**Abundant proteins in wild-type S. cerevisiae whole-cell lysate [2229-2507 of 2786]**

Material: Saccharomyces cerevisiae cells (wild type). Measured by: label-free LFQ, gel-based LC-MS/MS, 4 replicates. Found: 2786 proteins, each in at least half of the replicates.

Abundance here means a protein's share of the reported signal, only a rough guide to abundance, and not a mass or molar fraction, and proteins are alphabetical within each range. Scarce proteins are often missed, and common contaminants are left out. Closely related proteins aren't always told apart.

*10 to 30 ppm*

- AAT1
- ADA2
- AIM18
- AIM46
- ALG8
- ANR2
- ATM1
- BAR1
- BOI1
- BOL1
- BTS1
- BUD3
- BUL2
- CAB3
- CCL1
- CDC1
- CFT2
- COS9
- CSC1
- CTR1
- DPB4
- DUG3
- EAF3
- ECM31
- EGH1
- ELF1
- ERJ5
- FBP26
- FCY2
- FUS3
- GGA1
- GIP3
- GLC8
- GYP7
- HIR2
- HRT3
- HSH155
- HST2
- HUB1
- IMO32
- IRC5
- JIP5
- KSH1
- LCB3
- LOA1
- MCD1
- MCD4
- MDL2
- MIC10
- MKC7
- MPE1
- MRPL19
- MRPL20
- MRPL33
- MRPL40
- MRPS28
- MRX12
- NBA1
- NBP2
- NCS2
- NHP6B
- NOP8
- NST1
- NUS1
- ODC2
- OXA1
- PDC2
- PDE2
- PDP3
- PEP8
- PMT3
- PPN2
- PRP11
- PSP1
- RGI1
- RML2
- RNH201
- RPC17
- RPL22B
- RRF1
- RRP46
- RSC1
- RSR1
- RTP1
- SAM35
- SBE22
- SEC10
- SEG1
- SEN54
- SET2
- SHE4
- SIF2
- SIR3
- SLH1
- SMC4
- SNF12
- SNX4
- SRY1
- SWA2
- SWC5
- TAF8
- TCD1
- TFB6
- TRE1
- TRS120
- UBC7
- UTP23
- VID22
- VPS33
- YAP1
- YBR241C
- YCK1
- YGL159W
- YGR266W
- YLR126C
- YMC2
- YML020W
- YML096W
- YML119W
- YMR130W
- YPL067C
- YUH1

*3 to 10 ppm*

- ACF4
- ADH4
- AIM10
- ALY1
- APL1
- APL3
- ATG21
- ATG7
- ATG8
- ATP10
- AVT1
- BEM3
- BEM4
- BNA7
- BOL2
- BUD14
- BUD17
- CBF2
- CBK1
- CDC123
- CDC50
- COG2
- COQ9
- COX13
- COX15
- CST6
- CTR86
- CUL3
- DAM1
- DCD1
- DCR2
- DIE2
- DML1
- DPB2
- DUO1
- EAF1
- ECM21
- ENB1
- ENT1
- EPT1
- FCF1
- FCP1
- FKH1
- FMP42
- FZO1
- GCG1
- GCN5
- GPA2
- GPM2
- GTR2
- GUP1
- HXT3
- IMP3
- INM2
- IOC3
- IST1
- KOG1
- KSP1
- KTR7
- LAG2
- LNP1
- LSM1
- LSM3
- LSM5
- LTV1
- MIC26
- MRPL11
- MRPL25
- MRPL51
- MRPS18
- MSE1
- MSN4
- MSY1
- MUD1
- MUP1
- NAT2
- NCR1
- NCS6
- NDC80
- NHP10
- NMA1/NMA2
- NMD2
- NNF2
- NSG2
- NUP49
- NVJ1
- OPI1
- OSW7
- PEP5
- PEX14
- PGD1
- PHO90
- PIN4
- PKH1
- PLP1
- PMT6
- POA1
- POC4
- PPM2
- PRP28
- PRP40
- PXP1
- RAD53
- RAM1
- RAS1
- RCM1
- REX4
- RIB2
- RIM2
- RIO1
- RRP36
- RSM7
- RTC3
- SAF1
- SAM50
- SCY1
- SEC22
- SEC6
- SEC9
- SFH1
- SHQ1
- SIR2
- SIR4
- SIW14
- SKI6
- SKI7
- SPC1
- SPT20
- STE4
- STV1
- SWC4
- SYF2
- TAF11
- TAH11
- TEX1
- TGL4
- THI7
- TIM10
- TIM17
- TIM21
- TMN3
- TMT1
- TRI1
- TRS31
- TSC10
- VAM7
- VMA22
- VPS54
- VPS64
- YBL081W
- YBR096W
- YCS4
- YDR476C
- YHR045W
- YKU80
- YLR225C
- YPK3